Succinate dehydrogenase [ubiquinone] flavoprotein subunit, mitochondrial (5575223) in Aedes aegypti

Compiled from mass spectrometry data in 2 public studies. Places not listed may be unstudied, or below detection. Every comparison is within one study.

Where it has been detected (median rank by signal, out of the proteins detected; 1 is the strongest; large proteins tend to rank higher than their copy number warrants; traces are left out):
• testis (Aedes aegypti with Wolbachia pipientis)  no. 270 of 2400 (1 study)
• Aag-2 cells  no. 260 of 1400 (1 study)
• Aag-2 cells (Aedes aegypti with Chikungunya virus)  no. 260 of 1300 (1 study)
• embryo (Aedes aegypti with Wolbachia pipientis)  no. 350 of 1000 (1 study)